Pseudomonas putida Ubiquinone biosynthesis O-methyltransferase (ubiG)

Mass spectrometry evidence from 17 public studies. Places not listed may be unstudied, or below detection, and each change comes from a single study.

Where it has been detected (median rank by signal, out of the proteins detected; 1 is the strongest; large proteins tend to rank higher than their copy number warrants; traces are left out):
  cultured cells | rank 740 of 2000 (16 studies, middle half 650 to 850)

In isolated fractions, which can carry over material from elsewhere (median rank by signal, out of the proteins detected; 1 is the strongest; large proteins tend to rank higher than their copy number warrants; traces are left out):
  cultured cells, membranes | rank 550 of 2400 (1 study)

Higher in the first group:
  gacA deletion vs parent strain — engineered Pseudomonas putida KT2440 strain 2162 cells — 1.7x (n=4)
  L-malate added to D-alanine vs D-alanine alone — engineered Pseudomonas putida KT2440 strain grown in M9 minimal medium — 1.8x (n=3)
  24 h vs 8 h in deepwell plates — Pseudomonas putida KT2440 engineered strain 2595 — 1.6x (n=3)
  48 h vs 8 h in deepwell plates — Pseudomonas putida KT2440 engineered strain 2595 — 1.6x (n=3)

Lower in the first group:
  isoprenol vs no isoprenol — Pseudomonas putida KT2440 strain HGL0638 cultured in M9 glucose medium — 2x (n=3)
  isoprenol vs no isoprenol — Pseudomonas putida KT2440 strain HGL0640 cultured in M9 glucose medium — 2.8x (n=3)